## Mrpl55, Large ribosomal subunit protein mL55, Mus musculus

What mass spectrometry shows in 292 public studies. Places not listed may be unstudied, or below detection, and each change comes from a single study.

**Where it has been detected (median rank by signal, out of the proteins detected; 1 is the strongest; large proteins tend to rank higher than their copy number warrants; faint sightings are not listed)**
glomeruli; no. 410 of 9700 (1 study)
intestinal crypts; no. 570 of 4100 (1 study)
hepatoma cells; no. 1300 of 8600 (1 study)
pluripotent stem cells; no. 1500 of 7000 (1 study)
hepatocytes; no. 1100 of 3900 (3 studies, 800 to 2100)
pancreatic cancer cells; no. 1700 of 7100 (1 study)
Neuro-2a cells; no. 1800 of 6900 (3 studies, 1700 to 2100)
C2C12 myotubes; no. 1700 of 5300 (2 studies, 970 to 2400)
skeletal muscle fibers; no. 980 of 1600 (2 studies, 750 to 1200)
right ventricle; no. 1700 of 5000 (2 studies, 1400 to 2000)
tibialis anterior muscle; no. 1400 of 3000 (1 study)
mIMCD3 cells; no. 1800 of 5400 (1 study)
left ventricle; no. 1800 of 4900 (4 studies, 1400 to 2500)
pancreatic cancer organoids; no. 1800 of 5100 (1 study)
muscle stem cells; no. 2100 of 6900 (1 study)
brown adipose tissue; no. 2000 of 6000 (5 studies, 1400 to 2600)
adipose tissue; no. 2100 of 6500 (1 study)
CGR8 cells; no. 2100 of 6000 (1 study)
cardiomyocytes; no. 2000 of 5800 (2 studies, 1800 to 2200)
KP-1 cells; no. 1700 of 3600 (1 study)
intestinal epithelial cells; no. 2500 of 7300 (1 study)
heart; no. 2000 of 4400 (20 studies, middle half 1800 to 2300)
muscle-tendon junction; no. 1800 of 3400 (1 study)
small intestine epithelium; no. 2100 of 4900 (1 study)
immortalized bone marrow-derived macrophages; no. 2400 of 6300 (1 study)
MEF cells; no. 2200 of 5100 (1 study)
bone marrow inflammatory monocytes; no. 2500 of 6700 (1 study)
glomerulus; no. 2700 of 7400 (2 studies, 2000 to 3300)
intestinal organoids; no. 2400 of 5300 (2 studies, 2100 to 2600)
J774A.1 cells; no. 2500 of 5900 (1 study)
blastocyst; no. 2300 of 5200 (2 studies, 2100 to 2500)
intestine; no. 2800 of 7600 (3 studies, 1800 to 3600)
KPK cells; no. 2000 of 3700 (1 study)
E0771 cells; no. 2600 of 6000 (1 study)
skeletal muscle; no. 2100 of 3700 (6 studies, 1300 to 4000)
primary hepatocytes; no. 2500 of 4900 (2 studies, 2400 to 2500)
spinal cord neural stem cells; no. 2600 of 5400 (1 study)
BMA3.1A7 cells; no. 2600 of 5500 (1 study)
primary myoblasts; no. 2500 of 5000 (2 studies, 2400 to 2600)
soleus muscle; no. 2500 of 5000 (3 studies, 1500 to 3200)
hematopoietic progenitor cells; no. 2900 of 6600 (1 study)
heart infarct border zone; no. 1900 of 2900 (1 study)
CD8+ T cells; no. 3000 of 6700 (9 studies, middle half 2600 to 3400)
BV-2 cells; no. 2900 of 6200 (3 studies, 2600 to 3000)
left atrium; no. 2700 of 5300 (2 studies, 2600 to 2800)
Hoxb8-derived macrophages; no. 2600 of 5100 (2 studies, 2000 to 3300)
B16-F10 cells; no. 3200 of 7400 (1 study)
NSC-34 cells; no. 3000 of 6300 (1 study)
Y1 cells; no. 2200 of 3400 (1 study)
macrophages; no. 2800 of 5500 (2 studies, 2300 to 3200)
heart left ventricle; no. 2600 of 4700 (2 studies, 2000 to 3200)
mast cells; no. 3100 of 6600 (1 study)
quadriceps muscle; no. 2600 of 4700 (2 studies, 2400 to 2800)
embryonic fibroblasts; no. 3200 of 6700 (11 studies, middle half 2600 to 4100)
small cell lung cancer cells; no. 2900 of 5700 (1 study)
small intestine; no. 3000 of 6000 (2 studies, 2600 to 3400)
activated splenocytes; no. 2800 of 5000 (1 study)
retina; no. 3100 of 6100 (1 study)
NIH-3T3 cells; no. 3200 of 6800 (2 studies, 2500 to 4000)
embryonic stem cells; no. 2800 of 5000 (20 studies, middle half 2300 to 3300)
tendon; no. 2400 of 3600 (1 study)
spleen; no. 3500 of 7900 (2 studies, 3300 to 3800)
cancer-associated fibroblasts; no. 3000 of 5500 (1 study)
brain endothelial cells; no. 3000 of 5500 (1 study)
liver; no. 3000 of 5400 (48 studies, middle half 2300 to 3300)
blood progenitor cells; no. 3700 of 8300 (1 study)
proximal colon; no. 3200 of 5900 (1 study)
Ba/F3 cells; no. 3100 of 5700 (1 study)
lung; no. 3900 of 8400 (3 studies, 3500 to 5300)
cortical neurons; no. 3300 of 6000 (5 studies, 3100 to 4600)
kidney; no. 3400 of 6600 (13 studies, middle half 2800 to 3800)
ovary; no. 3800 of 7900 (1 study)
N9 microglia; no. 3400 of 6300 (1 study)
pancreas; no. 3700 of 7400 (2 studies, 2200 to 5200)
distal colon; no. 3300 of 6000 (1 study)
CD4+ T cells; no. 3600 of 7100 (6 studies, 3100 to 4900)
RAW264.7 cells; no. 3300 of 5700 (2 studies, 2900 to 3600)
Hepa 1-6 cells; no. 3800 of 7800 (1 study)
kidney tubules; no. 3300 of 6100 (2 studies, 3000 to 3700)
gastrocnemius muscle; no. 2900 of 4700 (2 studies, 2900 to 3000)
LM3 cells; no. 3300 of 5800 (1 study)
cecum; no. 2900 of 4200 (1 study)
fibroblasts; no. 3500 of 6400 (2 studies, 3300 to 3800)
brain; no. 3800 of 7200 (10 studies, middle half 3400 to 4200)
right atrium; no. 3300 of 5500 (2 studies, 2900 to 3700)
hippocampal neurons; no. 3800 of 7300 (2 studies, 3000 to 4700)
ML-1 cells; no. 3800 of 7000 (1 study)
ileum; no. 3500 of 6100 (1 study)
T cells; no. 3700 of 6800 (2 studies, 3600 to 3800)
IMG microglial cells; no. 4000 of 7700 (2 studies, 3600 to 4400)
prefrontal cortex; no. 3600 of 6400 (1 study)
colon epithelial cells; no. 3500 of 5800 (4 studies, 2100 to 5200)
dorsal root ganglion; no. 4100 of 7900 (3 studies, 2800 to 5100)
cerebellum; no. 3700 of 6500 (4 studies, 2900 to 4700)
Hoxb8 progenitor cells; no. 3200 of 4800 (1 study)
B cells; no. 3900 of 7000 (2 studies, 3600 to 4200)
Th17 cells; no. 3700 of 6000 (1 study)
colon epithelium (Mus musculus with Citrobacter rodentium); no. 3800 of 6300 (1 study)
C2C12 cells; no. 3700 of 6100 (2 studies, 3400 to 4000)
colon; no. 4500 of 8800 (3 studies, 2900 to 5200)
cultured microglia; no. 4000 of 7000 (1 study)
thymus; no. 4300 of 7900 (2 studies, 3700 to 4900)
thalamus; no. 4500 of 8800 (1 study)
spermatogonia; no. 4200 of 7300 (1 study)
immortalized macrophages; no. 3400 of 4900 (1 study)
neuroblastoma tumor; no. 4400 of 8200 (2 studies, 2600 to 6300)
stomach; no. 4400 of 8000 (2 studies, 4300 to 4500)
hypothalamus; no. 4200 of 7100 (2 studies, 4000 to 4300)
diaphragm; no. 3800 of 6100 (1 study)
gastruloids; no. 3500 of 5000 (1 study)
pancreatic islets; no. 4600 of 8500 (2 studies, 3400 to 5800)
cytotoxic T cells; no. 4100 of 6800 (3 studies, 3700 to 4300)
MH22a cells; no. 4000 of 6300 (1 study)
anterior presomitic mesoderm; no. 4400 of 7500 (1 study)
astrocytes; no. 4200 of 6800 (2 studies, 3500 to 4900)
somites; no. 4400 of 7500 (1 study)
large intestine; no. 4300 of 7300 (1 study)
hippocampus; no. 4300 of 7300 (5 studies, 2700 to 5200)
posterior presomitic mesoderm; no. 4400 of 7400 (1 study)
lung tumor; no. 3800 of 5500 (1 study)
subcutaneous adipose tissue; no. 4800 of 8700 (1 study)
cerebral cortex; no. 4400 of 7000 (3 studies, 2400 to 5300)
visceral adipose tissue; no. 4900 of 8700 (1 study)
cardiac outflow tract; no. 4200 of 6200 (1 study)
bone marrow-derived macrophages; no. 4200 of 6300 (4 studies, 3200 to 4400)
striatum; no. 4600 of 7200 (2 studies, 3300 to 5800)
cortical astrocytes; no. 4400 of 6500 (1 study)
MIN6 cells; no. 5000 of 8300 (1 study)
testis; no. 5100 of 8400 (3 studies, 4000 to 6600)
spermatocytes; no. 4700 of 7000 (1 study)
lymph node T cells; no. 4800 of 7000 (1 study)
kidney glomerulus; no. 5400 of 8800 (1 study)
microglia; no. 5500 of 8000 (2 studies, 4200 to 6700)

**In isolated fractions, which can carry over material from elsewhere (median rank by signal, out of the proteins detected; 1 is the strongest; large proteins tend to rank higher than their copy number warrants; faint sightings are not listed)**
heart, mitochondria; no. 490 of 1700 (1 study)
brown adipose tissue, mitochondria; no. 990 of 4300 (1 study)
mesothelial cells, membranes; no. 1400 of 6000 (1 study)
small intestinal epithelial cells, membranes; no. 1600 of 6400 (1 study)
bone marrow, membranes; no. 2400 of 8500 (1 study)

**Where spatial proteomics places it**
mitochondrion; cortical neurons, liver, E14TG2a cells

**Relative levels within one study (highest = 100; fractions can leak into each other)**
right ventricle 100, left ventricle 97, left atrium 54, right atrium 41
BV-2 cells 100, cultured microglia 14, microglia 2
kidney 100, liver 95, brain 50
fractions of 4T1 cells: motile vesicles 100, blebbisomes 51, 2800 g pellet 9, large extracellular vesicles 3, down to small extracellular vesicles 1

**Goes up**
activated vs naive, in primary B cells from mouse lymph nodes: 1.9-fold (n=3)
anti-IgM + anti-CD40 (40 h) vs naive, in B cells purified from lymph nodes of adult C57BL/6 mice: 1.7-fold (n=3)
anti-IgM + anti-CD40 + IL-4 (40 h) vs naive, in B cells purified from lymph nodes of adult C57BL/6 mice: 1.6-fold (n=3)
voluntary wheel running vs sedentary, female mice at ZT4, in biceps femoris muscle of young mice: 1.6-fold (n=3)
COX10 knockout vs wild type, in gastrocnemius muscle of adult male mice: 4.1-fold (n=3)
Lrpprc knockout vs control, in Percoll-purified mitochondria from hearts of mice: 1.7-fold (n=3)
Lrpprc knockout vs control at 7 weeks of age, in Percoll-purified mitochondria from hearts of mice: 1.8-fold (n=4)
4 weeks vs 1 week of age, in kidney of C57BL/6J mice: 2.1-fold (n=10)
liver-specific Lonp1 knockout vs wild type, in liver of mice: 2.3-fold (n=3)
32 °C vs 37 °C, both in 350 mOsm/l medium, in quiescent primary lung fibroblasts from mice, grown to confluence in culture: 1.5-fold (n=2)
zygotene vs leptotene spermatocytes, in sorted male germ cells from mouse testis: 2.4-fold (n=3)
cold (5 °C) vs thermoneutral (30 °C), 3 weeks, in subcutaneous white adipose tissue of male C57BL/6J mice: 2.9-fold (n=5)

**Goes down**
sorafenib vs DMSO, in C2C12 mouse myotubes: 1.6-fold (n=3)
Usp30 knockout vs wild type, IL-2 maintained, in in vitro activated cytotoxic T lymphocytes from mouse, maintained in IL-2: 4.9-fold (n=4)
Usp30 knockout vs wild type, both restimulated with anti-CD3 for 4.5 h, in in vitro activated cytotoxic T lymphocytes from mouse, maintained in IL-2: 6.1-fold (n=4)
Usp30 knockout vs wild type, both restimulated with anti-CD3 for 4.5 h plus cycloheximide, in in vitro activated cytotoxic T lymphocytes from mouse, maintained in IL-2: 11-fold (n=4)
PD0325901 only (CHIR99021 withdrawn) for 3 days vs 2iL, in mouse E14Tg2a embryonic stem cells: 1.6-fold (n=3)
96 h vs 0 h, in mouse embryonic stem cell-derived gastruloids: quantified only in 0 h (n=3)
Ssbp1 knockout vs control, in ultrapure mitochondria isolated from hearts of 17-week-old mice: 2.1-fold (n=5)
heterozygous Chchd10 mutant knock-in vs wild type, in heart tissue of mice: 1.3-fold (n=4)
Twnk knockout vs control, in Percoll-purified mitochondria from hearts of mice: quantified only in Twnk control (n=3)
Rbm20-R636Q homozygous (DCM) vs wild type, both given PBS, in hearts of mice: 1.3-fold (n=4)
SEKI melanoma xenograft cachexia vs tumour-free controls, females, in liver of BALB/c nude mice: 2.2-fold (n=2)
IMT vs vehicle, both on a chow diet, in liver tissue of adult male C57BL/6N mice on a chow diet: 8.6-fold (n=3)
IMT vs vehicle, both on a chow diet, in ultrapure mitochondria isolated from liver of adult male C57BL/6N mice on a chow diet: 6-fold (n=3)
IMT vs vehicle, both on a high-fat diet, in ultrapure mitochondria isolated from liver of adult male C57BL/6N mice on a high-fat diet: 7.6-fold (n=3)
low arginine vs normal arginine medium, both with GCN2iB, in mouse MBEC4 brain microvascular endothelial cells: 1.6-fold (n=3)
Psmb7 knockout vs ROSA control knockout, both stimulated with LPS, in RAW264.7-Dox-Cas9 mouse macrophage cells with Cas9 induced by doxycycline: 2.8-fold (n=3)
Pkp2 conditional knockout vs control, in right ventricle of mice: 1.8-fold (n=5)
round spermatids vs late diplotene spermatocytes, in sorted male germ cells from mouse testis: 12-fold (n=3)

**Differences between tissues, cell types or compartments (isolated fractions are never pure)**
MoVes vs small EVs, in extracellular vesicles from mouse 4T1 breast cancer cells: 170-fold higher (n=3)
MoVes vs large EVs, in extracellular vesicles from mouse 4T1 breast cancer cells: 34-fold higher (n=3)
kidney vs brain, in Mus musculus: 2-fold higher (n=2)
kidney vs liver, ZT4, in Mus musculus nuclear extract: 1.8-fold higher (n=3)
kidney vs liver, ZT7, in Mus musculus nuclear extract: 2.5-fold higher (n=3)
left atrium vs left ventricle, in heart tissue of mice: 1.8-fold lower (n=3)
liver vs brain, in Mus musculus: 1.9-fold higher (n=2)
lung vs kidney, in Mus musculus: quantified only in kidney (n=3)
right atrium vs right ventricle, in heart tissue of mice: 2.2-fold lower (n=3)
tendon vs central muscle, in soleus muscle of mice, dissected into parts: 2.6-fold lower (n=4)